**inh (Proteinase inhibitor), Pseudomonas aeruginosa**

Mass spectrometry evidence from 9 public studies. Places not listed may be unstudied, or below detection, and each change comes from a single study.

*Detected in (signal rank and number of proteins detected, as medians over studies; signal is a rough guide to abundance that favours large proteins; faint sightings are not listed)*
cultured cells [#1400 of 3100 (6 studies, 1000 to 2100)]

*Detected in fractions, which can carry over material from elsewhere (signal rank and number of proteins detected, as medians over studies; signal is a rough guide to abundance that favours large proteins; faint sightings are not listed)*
cultured cells, membranes [#1100 of 3600 (1 study)]

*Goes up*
hydrogen peroxide (2 h) vs untreated 2 h control — Pseudomonas aeruginosa clinical isolate LESB58 grown in cation-adjusted Mueller-Hinton broth — 1.9x (n=4)
oxaborole-resistant mutant 10 vs wild type — Pseudomonas aeruginosa cultured in LB medium to early stationary phase — 2x (n=4)

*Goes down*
carbenicillin (4 h) vs untreated 4 h control — Pseudomonas aeruginosa clinical isolate LESB58 grown in cation-adjusted Mueller-Hinton broth — 2.6x (n=4)
piperacillin (4 h) vs untreated 4 h control — Pseudomonas aeruginosa clinical isolate LESB58 grown in cation-adjusted Mueller-Hinton broth — 1.6x (n=4)

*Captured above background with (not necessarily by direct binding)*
heme probe IW02 vs DMSO — probe-labelled, biotin-enriched proteins from Pseudomonas aeruginosa PAO1 cells — quantified only in probe IW02 (n=4)